Ift88 knockout versus Ift88-rescued mouse kidney cells: lipid profiles (positive-ion LC-MS)

Ift88 encodes an intraflagellar transport protein without which cells cannot build a primary cilium; loss of cilia in kidney tubules is linked to cystic kidney disease. Here mouse Ift88-null kidney cells, which lack cilia, were compared with the same cells after re-expression of wild-type Ift88. Lipids were profiled by untargeted positive-ion reversed-phase LC-MS/MS.

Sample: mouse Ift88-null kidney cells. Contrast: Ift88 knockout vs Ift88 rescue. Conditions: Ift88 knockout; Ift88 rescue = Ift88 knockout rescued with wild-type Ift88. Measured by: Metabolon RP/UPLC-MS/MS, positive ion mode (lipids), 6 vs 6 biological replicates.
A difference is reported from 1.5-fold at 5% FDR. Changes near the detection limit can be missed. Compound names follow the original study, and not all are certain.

Of 160 compounds tested, 24 were higher and 21 lower in “Ift88 knockout” than in “Ift88 rescue”.

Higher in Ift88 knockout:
LPS 18:0 (tentative): 2.7x; DG 18:0_22:6 (tentative): 2.6x; 6-Keto-prostaglandin F1alpha: 2.3x; SM 43:1;O2 (tentative): 2.1x; PC 18:0/22:6: 2x; Desmosterol: 1.9x; SM 41:2;O2 (tentative): 1.9x; SM 18:1;O2/23:0 (tentative): 1.9x; PC 18:0_18:0: 1.9x; Bilirubin: 1.8x; Cholest-4-en-3-one: 1.8x; CAR 26:0 (tentative): 1.8x; Oleoylcholine: 1.8x; LPC 24:0: 1.8x; SM 18:0;O2/14:0 (tentative): 1.7x; Stearoyl ethanolamide: 1.7x; LPC 18:0: 1.7x; SM 18:1;O2/24:0: 1.7x.
DG 18:0/20:4 (tentative): 1.7x; SM 18:1;O2/24:1 or SM 18:2;O2/24:0 (tentative): 1.7x; Oleoyl ethanolamide: 1.6x; SM 35:1;O2: 1.6x; LPE P-18:1 (tentative): 1.5x; Heme: 1.5x.

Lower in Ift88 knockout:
LacCer 18:1;O2/16:0: 3x; HexCer 18:2;O2/22:0 (tentative): 2.7x; CAR 22:0 (tentative): 2.6x; CAR 14:0: 2.6x; CAR 16:1 (tentative): 2.1x; LacCer 18:1;O2/22:0 (tentative): 1.9x; PS 16:0_18:1: 1.9x; Cer 18:2;O2/22:0 (tentative): 1.9x.
PE 16:0/20:4 (tentative): 1.9x; CAR 14:1 (tentative): 1.8x; CAR 20:0 (tentative): 1.8x; Cer 38:1;O2 (tentative): 1.8x; PI 16:0/18:1 (tentative): 1.7x; PE 16:1_18:1 (tentative): 1.7x; PI 16:0/20:4 (tentative): 1.7x; CAR 24:0 (tentative): 1.6x.
PE 16:0/18:1: 1.6x; DG 16:0_16:0 (tentative): 1.6x; CAR 16:0: 1.6x; Cer 18:2;O2/16:0 (tentative): 1.6x; HexCer 18:1;O2/16:0: 1.5x.

Long-chain acylcarnitines from C14 to C24 were lower in the knockout cells, while several very-long-chain sphingomyelins, desmosterol and cholest-4-en-3-one were higher, suggesting altered fatty acid oxidation and sterol handling. Lactosyl- and hexosylceramides were also lower. Because the rescue relies on re-expressed Ift88, its level may not match the native gene, and part of the difference could reflect the re-expression itself.